L-lactate permease (lutP) in Bacillus subtilis

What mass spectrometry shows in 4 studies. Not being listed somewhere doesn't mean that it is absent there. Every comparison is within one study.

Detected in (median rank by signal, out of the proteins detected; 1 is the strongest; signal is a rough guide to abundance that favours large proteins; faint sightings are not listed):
cultured cells — rank 860 of 1700 (4 studies, 680 to 1100)

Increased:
transition phase vs late exponential phase, wild type, in Bacillus subtilis 168 cells grown in LB: 2.8-fold (n=4)

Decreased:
75 g/L surfactin (10 min) vs untreated, in Bacillus subtilis strain 168 (KM0) cells grown in mineral salt medium: 1.8-fold (n=3)